## Protein abundance in scrambled-control human cultured cells at 48 hours (rows 1–300 of 7520)

Cultured human cells were treated with a scrambled (non-targeting) control construct and harvested after 48 hours. Whole-cell proteins were digested and quantified by TMT-labelled shotgun mass spectrometry. These cells are the baseline for a fibrillarin (FBL) knockdown experiment.

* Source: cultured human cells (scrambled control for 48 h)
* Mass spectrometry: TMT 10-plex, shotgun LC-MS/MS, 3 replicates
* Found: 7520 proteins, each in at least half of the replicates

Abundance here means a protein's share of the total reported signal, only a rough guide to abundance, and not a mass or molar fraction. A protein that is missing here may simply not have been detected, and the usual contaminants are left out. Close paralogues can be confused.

1. VIM, Vimentin; 2.6%
2. EEF1A1, Elongation factor 1-alpha 1; 1.6%
3. ACTB, Actin, cytoplasmic 1; 1.5%
4. ACTG1, Actin, cytoplasmic 2; 1.5%
5. GAPDH, Glyceraldehyde-3-phosphate dehydrogenase; 1.1%
6. PLEC, Plectin; 0.92%
7. ANXA2, Annexin A2; 0.83%
8. HSP90AB1, Heat shock protein HSP 90-beta; 0.79%
9. HSPA8, Heat shock cognate 71 kDa protein; 0.74%
10. ENO1, Alpha-enolase; 0.69%
11. PKM, Pyruvate kinase PKM; 0.68%
12. TUBA1B, Tubulin alpha-1B chain; 0.67%
13. H4C1, Histone H4; 0.65%
14. AHNAK, Neuroblast differentiation-associated protein AHNAK; 0.64%
15. HSP90AA1, Heat shock protein HSP 90-alpha; 0.64%
16. TUBA1C, Tubulin alpha-1C chain; 0.63%
17. TUBA4A, Tubulin alpha-4A chain; 0.62%
18. FLNB, Filamin-B; 0.59%
19. H3C15, Histone H3.2; 0.58%
20. H3-3A, Histone H3.3; 0.58%
21. H3C1, Histone H3.1; 0.58%
22. H2BC12L, Histone H2B type F-S; 0.57%
23. NPM1, Nucleophosmin; 0.55%
24. ACTBL2, Beta-actin-like protein 2; 0.54%
25. FLNA, Filamin-A; 0.53%
26. TUBB, Tubulin beta chain; 0.48%
27. MYH9, Myosin-9; 0.47%
28. KRT8, Keratin, type II cytoskeletal 8; 0.46%
29. TUBB4B, Tubulin beta-4B chain; 0.46%
30. POTEF, POTE ankyrin domain family member F; 0.44%
31. HSP90AB3P, Putative heat shock protein HSP 90-beta-3; 0.43%
32. PPIA, Peptidyl-prolyl cis-trans isomerase A; 0.39%
33. TUBB2A, Tubulin beta-2A chain; 0.38%
34. H2BC1, Histone H2B type 1-A; 0.38%
35. POTEI, POTE ankyrin domain family member I; 0.37%
36. HSPA5, Endoplasmic reticulum chaperone BiP; 0.37%
37. EEF2, Elongation factor 2; 0.35%
38. NCL, Nucleolin; 0.35%
39. TUBA3E, Tubulin alpha-3E chain; 0.34%
40. H3-7, Histone H3-7; 0.34%
41. HSPA2, Heat shock-related 70 kDa protein 2; 0.34%
42. LDHA, L-lactate dehydrogenase A chain; 0.34%
43. DYNC1H1, Cytoplasmic dynein 1 heavy chain 1; 0.33%
44. TUBA8, Tubulin alpha-8 chain; 0.32%
45. ALDOA, Fructose-bisphosphate aldolase A; 0.32%
46. KRT7, Keratin, type II cytoskeletal 7; 0.28%
47. H1-4, Histone H1.4; 0.27%
48. TUBB3, Tubulin beta-3 chain; 0.27%
49. HSPA1A, Heat shock 70 kDa protein 1A; 0.27%
50. MSN, Moesin; 0.27%
51. YWHAZ, 14-3-3 protein zeta/delta; 0.27%
52. ACTN4, Alpha-actinin-4; 0.26%
53. TUBB8B, Tubulin beta 8B; 0.26%
54. HSP90AB2P, Putative heat shock protein HSP 90-beta 2; 0.25%
55. H1-2, Histone H1.2; 0.24%
56. LMNA, Prelamin-A/C; 0.24%
57. PRPH, Peripherin; 0.24%
58. EEF1G, Elongation factor 1-gamma; 0.23%
59. ANXA5, Annexin A5; 0.23%
60. FLNC, Filamin-C; 0.23%
61. HSPD1, 60 kDa heat shock protein, mitochondrial; 0.23%
62. H2AC4, Histone H2A type 1-B/E; 0.22%
63. H2AC18, Histone H2A type 2-A; 0.22%
64. CLTC, Clathrin heavy chain 1; 0.22%
65. SLC25A5, ADP/ATP translocase 2; 0.22%
66. HNRNPM, Heterogeneous nuclear ribonucleoprotein M; 0.22%
67. EIF4A1, Eukaryotic initiation factor 4A-I; 0.22%
68. H2AX, Histone H2AX; 0.22%
69. ANXA6, Annexin A6; 0.21%
70. PRKDC, DNA-dependent protein kinase catalytic subunit; 0.21%
71. PGK1, Phosphoglycerate kinase 1; 0.21%
72. PRDX1, Peroxiredoxin-1; 0.21%
73. H1-3, Histone H1.3; 0.21%
74. HSPA9, Stress-70 protein, mitochondrial; 0.21%
75. MYOF, Myoferlin; 0.21%
76. CFL1, Cofilin-1; 0.2%
77. HSPA1L, Heat shock 70 kDa protein 1-like; 0.2%
78. P4HB, Protein disulfide-isomerase; 0.2%
79. SLC25A3, Solute carrier family 25 member 3; 0.2%
80. TUBAL3, Tubulin alpha chain-like 3; 0.2%
81. HSP90B1, Endoplasmin; 0.2%
82. POTEJ, POTE ankyrin domain family member J; 0.19%
83. H2AC21, Histone H2A type 2-B; 0.19%
84. SLC25A6, ADP/ATP translocase 3; 0.19%
85. HNRNPA2B1, Heterogeneous nuclear ribonucleoproteins A2/B1; 0.19%
86. RPS27A, Ubiquitin-ribosomal protein eS31 fusion protein; 0.19%
87. ACTN1, Alpha-actinin-1; 0.19%
88. TUBB6, Tubulin beta-6 chain; 0.19%
89. TLN1, Talin-1; 0.19%
90. YWHAQ, 14-3-3 protein theta; 0.19%
91. HNRNPU, Heterogeneous nuclear ribonucleoprotein U; 0.19%
92. YWHAE, 14-3-3 protein epsilon; 0.18%
93. YWHAB, 14-3-3 protein beta/alpha; 0.18%
94. ANXA1, Annexin A1; 0.18%
95. YWHAG, 14-3-3 protein gamma; 0.18%
96. UBA52, Ubiquitin-ribosomal protein eL40 fusion protein; 0.18%
97. PFN1, Profilin-1; 0.18%
98. UBB, Polyubiquitin-B; 0.18%
99. HNRNPA1, Heterogeneous nuclear ribonucleoprotein A1; 0.18%
100. PPIAL4H, Peptidyl-prolyl cis-trans isomerase A-like 4H; 0.17%
101. NME2, Nucleoside diphosphate kinase B; 0.17%
102. PPIAL4C, Peptidyl-prolyl cis-trans isomerase A-like 4C; 0.17%
103. EZR, Ezrin; 0.17%
104. CANX, Calnexin; 0.17%
105. LDHB, L-lactate dehydrogenase B chain; 0.17%
106. FASN, Fatty acid synthase; 0.16%
107. STIP1, Stress-induced-phosphoprotein 1; 0.16%
108. SFN, 14-3-3 protein sigma; 0.16%
109. VCP, Transitional endoplasmic reticulum ATPase; 0.16%
110. YWHAH, 14-3-3 protein eta; 0.15%
111. SPTBN1, Spectrin beta chain, non-erythrocytic 1; 0.15%
112. GFAP, Glial fibrillary acidic protein; 0.15%
113. S100A6, Protein S100-A6; 0.15%
114. TPM4, Tropomyosin alpha-4 chain; 0.14%
115. HNRNPA1L2, Heterogeneous nuclear ribonucleoprotein A1-like 2; 0.14%
116. HSPA4, Heat shock 70 kDa protein 4; 0.14%
117. CCT5, T-complex protein 1 subunit epsilon; 0.14%
118. SPTAN1, Spectrin alpha chain, non-erythrocytic 1; 0.14%
119. TUBB1, Tubulin beta-1 chain; 0.14%
120. RPL4, Large ribosomal subunit protein uL4; 0.14%
121. SLC25A4, ADP/ATP translocase 1; 0.14%
122. HSPA6, Heat shock 70 kDa protein 6; 0.13%
123. TPI1, Triosephosphate isomerase; 0.13%
124. NME1, Nucleoside diphosphate kinase A; 0.13%
125. EIF3A, Eukaryotic translation initiation factor 3 subunit A; 0.13%
126. LGALS1, Galectin-1; 0.13%
127. H2AZ1, Histone H2A.Z; 0.13%
128. RPS3A, Small ribosomal subunit protein eS1; 0.13%
129. HSP90AA2P, Heat shock protein HSP 90-alpha A2; 0.13%
130. IQGAP1, Ras GTPase-activating-like protein IQGAP1; 0.13%
131. EIF5A, Eukaryotic translation initiation factor 5A-1; 0.13%
132. CALR, Calreticulin; 0.13%
133. KRT18, Keratin, type I cytoskeletal 18; 0.13%
134. CCT4, T-complex protein 1 subunit delta; 0.13%
135. WDR1, WD repeat-containing protein 1; 0.12%
136. CAP1, Adenylyl cyclase-associated protein 1; 0.12%
137. RPS3, Small ribosomal subunit protein uS3; 0.12%
138. CCT3, T-complex protein 1 subunit gamma; 0.12%
139. EIF4A2, Eukaryotic initiation factor 4A-II; 0.12%
140. PLS3, Plastin-3; 0.12%
141. VCL, Vinculin; 0.12%
142. PFKP, ATP-dependent 6-phosphofructokinase, platelet type; 0.12%
143. PSMD2, 26S proteasome non-ATPase regulatory subunit 2; 0.11%
144. HSPH1, Heat shock protein 105 kDa; 0.11%
145. CCT2, T-complex protein 1 subunit beta; 0.11%
146. CCT8, T-complex protein 1 subunit theta; 0.11%
147. HSPE1, 10 kDa heat shock protein, mitochondrial; 0.11%
148. TARS1, Threonine--tRNA ligase 1, cytoplasmic; 0.11%
149. CCT6A, T-complex protein 1 subunit zeta; 0.11%
150. TXN, Thioredoxin; 0.11%
151. GCN1, Stalled ribosome sensor GCN1; 0.11%
152. ATP1A1, Sodium/potassium-transporting ATPase subunit alpha-1; 0.11%
153. RRBP1, Ribosome-binding protein 1; 0.11%
154. ACLY, ATP-citrate synthase; 0.11%
155. EIF5A2, Eukaryotic translation initiation factor 5A-2; 0.11%
156. NME2P1, Putative nucleoside diphosphate kinase; 0.11%
157. NEFM, Neurofilament medium polypeptide; 0.11%
158. POTEKP, Putative beta-actin-like protein 3; 0.11%
159. CLIC1, Chloride intracellular channel protein 1; 0.1%
160. RDX, Radixin; 0.1%
161. MAP4, Microtubule-associated protein 4; 0.1%
162. TKT, Transketolase; 0.1%
163. KRT19, Keratin, type I cytoskeletal 19; 0.1%
164. HNRNPK, Heterogeneous nuclear ribonucleoprotein K; 0.1%
165. HK1, Hexokinase-1; 0.1%
166. ATP5F1A, ATP synthase F(1) complex subunit alpha, mitochondrial; 0.099%
167. RAB1A, Ras-related protein Rab-1A; 0.099%
168. RPS2, Small ribosomal subunit protein uS5; 0.098%
169. MDH2, Malate dehydrogenase, mitochondrial; 0.098%
170. HNRNPC, Heterogeneous nuclear ribonucleoproteins C1/C2; 0.097%
171. MYH10, Myosin-10; 0.096%
172. HNRNPA1L3, Heterogeneous nuclear ribonucleoprotein A1-like 3; 0.096%
173. MTHFD1, C-1-tetrahydrofolate synthase, cytoplasmic; 0.094%
174. PDIA3, Protein disulfide-isomerase A3; 0.094%
175. DDX5, Probable ATP-dependent RNA helicase DDX5; 0.093%
176. PRDX2, Peroxiredoxin-2; 0.093%
177. RAB1B, Ras-related protein Rab-1B; 0.092%
178. GDI2, Rab GDP dissociation inhibitor beta; 0.091%
179. EEF1B2, Elongation factor 1-beta; 0.091%
180. CFL2, Cofilin-2; 0.09%
181. HMGB1, High mobility group protein B1; 0.09%
182. SND1, Staphylococcal nuclease domain-containing protein 1; 0.089%
183. RAN, GTP-binding nuclear protein Ran; 0.089%
184. TPM3, Tropomyosin alpha-3 chain; 0.089%
185. HMGA1, High mobility group protein HMG-I/HMG-Y; 0.089%
186. RPL5, Large ribosomal subunit protein uL18; 0.089%
187. CSE1L, Exportin-2; 0.089%
188. PDCD6IP, Programmed cell death 6-interacting protein; 0.088%
189. GAPDHS, Glyceraldehyde-3-phosphate dehydrogenase, testis-specific; 0.087%
190. KTN1, Kinectin; 0.087%
191. EIF4G1, Eukaryotic translation initiation factor 4 gamma 1; 0.087%
192. IMPDH2, Inosine-5'-monophosphate dehydrogenase 2; 0.086%
193. RPL7, Large ribosomal subunit protein uL30; 0.086%
194. H2BC20P, Putative histone H2B type 2-C; 0.086%
195. TALDO1, Transaldolase; 0.086%
196. PABPC1, Polyadenylate-binding protein 1; 0.086%
197. LRPPRC, Leucine-rich PPR motif-containing protein, mitochondrial; 0.085%
198. PPIB, Peptidyl-prolyl cis-trans isomerase B; 0.085%
199. EPRS1, Bifunctional glutamate/proline--tRNA ligase; 0.085%
200. GPI, Glucose-6-phosphate isomerase; 0.085%
201. KHSRP, Far upstream element-binding protein 2; 0.084%
202. VDAC1, Non-selective voltage-gated ion channel VDAC1; 0.083%
203. ATP2A2, Sarcoplasmic/endoplasmic reticulum calcium ATPase 2; 0.082%
204. TPM1, Tropomyosin alpha-1 chain; 0.082%
205. CCT7, T-complex protein 1 subunit eta; 0.081%
206. EEF1D, Elongation factor 1-delta; 0.081%
207. PRKCSH, Glucosidase 2 subunit beta; 0.081%
208. TFRC, Transferrin receptor protein 1; 0.081%
209. GANAB, Neutral alpha-glucosidase AB; 0.081%
210. UBA1, Ubiquitin-like modifier-activating enzyme 1; 0.08%
211. RBMX, RNA-binding motif protein, X chromosome; 0.08%
212. MACF1, Microtubule-actin cross-linking factor 1, isoforms 1/2/3/4/5; 0.08%
213. CAND1, Cullin-associated NEDD8-dissociated protein 1; 0.079%
214. PSMC1, 26S proteasome regulatory subunit 4; 0.079%
215. HSP90AA4P, Putative heat shock protein HSP 90-alpha A4; 0.078%
216. KPNB1, Importin subunit beta-1; 0.078%
217. ANXA3, Annexin A3; 0.078%
218. PYGB, Glycogen phosphorylase, brain form; 0.078%
219. COPA, Coatomer subunit alpha; 0.077%
220. RPS4X, Small ribosomal subunit protein eS4, X isoform; 0.077%
221. DDX21, Nucleolar RNA helicase 2; 0.077%
222. SFPQ, Splicing factor, proline- and glutamine-rich; 0.077%
223. TCP1, T-complex protein 1 subunit alpha; 0.077%
224. HNRNPA3, Heterogeneous nuclear ribonucleoprotein A3; 0.077%
225. NAP1L1, Nucleosome assembly protein 1-like 1; 0.076%
226. RPL3, Large ribosomal subunit protein uL3; 0.076%
227. GARS1, Glycine--tRNA ligase; 0.074%
228. RPL17, Large ribosomal subunit protein uL22; 0.074%
229. ITGB1, Integrin beta-1; 0.073%
230. RACK1, Small ribosomal subunit protein RACK1; 0.072%
231. GOT2, Aspartate aminotransferase, mitochondrial; 0.072%
232. BCAP31, B-cell receptor-associated protein 31; 0.071%
233. CKAP4, Cytoskeleton-associated protein 4; 0.071%
234. RPL35, Large ribosomal subunit protein uL29; 0.071%
235. TOP1, DNA topoisomerase 1; 0.071%
236. RPL34, Large ribosomal subunit protein eL34; 0.071%
237. PARP1, Poly [ADP-ribose] polymerase 1; 0.07%
238. NAMPT, Nicotinamide phosphoribosyltransferase; 0.07%
239. EIF3B, Eukaryotic translation initiation factor 3 subunit B; 0.07%
240. ALDOC, Fructose-bisphosphate aldolase C; 0.07%
241. DSTN, Destrin; 0.07%
242. RAB10, Ras-related protein Rab-10; 0.069%
243. CORO1C, Coronin-1C; 0.069%
244. RPS18, Small ribosomal subunit protein uS13; 0.069%
245. SYNCRIP, Heterogeneous nuclear ribonucleoprotein Q; 0.068%
246. RPL10A, Large ribosomal subunit protein uL1; 0.068%
247. KIF5B, Kinesin-1 heavy chain; 0.068%
248. DHX9, ATP-dependent RNA helicase A; 0.068%
249. RPL8, Large ribosomal subunit protein uL2; 0.067%
250. YARS1, Tyrosine--tRNA ligase, cytoplasmic; 0.067%
251. ILF3, Interleukin enhancer-binding factor 3; 0.067%
252. XRCC6, X-ray repair cross-complementing protein 6; 0.067%
253. DHX15, ATP-dependent RNA helicase DHX15; 0.067%
254. RAB8A, Ras-related protein Rab-8A; 0.066%
255. LRRC59, Leucine-rich repeat-containing protein 59; 0.066%
256. EIF3C, Eukaryotic translation initiation factor 3 subunit C; 0.066%
257. MDH1, Malate dehydrogenase, cytoplasmic; 0.066%
258. PPP2R1A, Serine/threonine-protein phosphatase 2A 65 kDa regulatory subunit A alpha isoform; 0.065%
259. RPL21, Large ribosomal subunit protein eL21; 0.065%
260. PTBP1, Polypyrimidine tract-binding protein 1; 0.065%
261. CDC37, Hsp90 co-chaperone Cdc37; 0.064%
262. CAPN2, Calpain-2 catalytic subunit; 0.064%
263. LARS1, Leucine--tRNA ligase, cytoplasmic; 0.063%
264. CD44, CD44 antigen; 0.063%
265. MATR3, Matrin-3; 0.062%
266. RARS1, Arginine--tRNA ligase, cytoplasmic; 0.062%
267. PA2G4, Proliferation-associated protein 2G4; 0.062%
268. IARS1, Isoleucine--tRNA ligase, cytoplasmic; 0.062%
269. RPL23, Large ribosomal subunit protein uL14; 0.062%
270. HNRNPD, Heterogeneous nuclear ribonucleoprotein D0; 0.061%
271. RPS13, Small ribosomal subunit protein uS15; 0.061%
272. EIF4A3, Eukaryotic initiation factor 4A-III; 0.061%
273. TRAP1, Heat shock protein 75 kDa, mitochondrial; 0.061%
274. COPB1, Coatomer subunit beta; 0.061%
275. PSMA6, Proteasome subunit alpha type-6; 0.061%
276. TAGLN2, Transgelin-2; 0.06%
277. RPL6, Large ribosomal subunit protein eL6; 0.06%
278. MAP1B, Microtubule-associated protein 1B; 0.06%
279. CTSD, Cathepsin D; 0.06%
280. RAB8B, Ras-related protein Rab-8B; 0.059%
281. CLTCL1, Clathrin heavy chain 2; 0.059%
282. PAICS, Bifunctional phosphoribosylaminoimidazole carboxylase/phosphoribosylaminoimidazole succinocarboxamide synthetase; 0.059%
283. DDX3X, ATP-dependent RNA helicase DDX3X; 0.059%
284. NONO, Non-POU domain-containing octamer-binding protein; 0.059%
285. RPS8, Small ribosomal subunit protein eS8; 0.059%
286. RPS9, Small ribosomal subunit protein uS4; 0.059%
287. DST, Dystonin; 0.058%
288. HYOU1, Hypoxia up-regulated protein 1; 0.058%
289. GSTO1, Glutathione S-transferase omega-1; 0.058%
290. CKAP5, Cytoskeleton-associated protein 5; 0.058%
291. PRPF8, Pre-mRNA-processing-splicing factor 8; 0.058%
292. RPLP0, Large ribosomal subunit protein uL10; 0.057%
293. SNRNP200, U5 small nuclear ribonucleoprotein 200 kDa helicase; 0.057%
294. SARS1, Serine--tRNA ligase, cytoplasmic; 0.056%
295. IMMT, MICOS complex subunit MIC60; 0.056%
296. RPS5, Small ribosomal subunit protein uS7; 0.056%
297. PYGL, Glycogen phosphorylase, liver form; 0.056%
298. RPL15, Large ribosomal subunit protein eL15; 0.056%
299. RPL23A, Large ribosomal subunit protein uL23; 0.056%
300. HNRNPL, Heterogeneous nuclear ribonucleoprotein L; 0.055%

Cytoskeletal proteins lead the list: vimentin, cytoplasmic actins, tubulins, plectin and filamins. Glycolytic enzymes, chaperones, translation elongation factors and histones are also among the most abundant. Keratins 7 and 8 appear alongside vimentin, so these cells express both epithelial and mesenchymal intermediate filaments.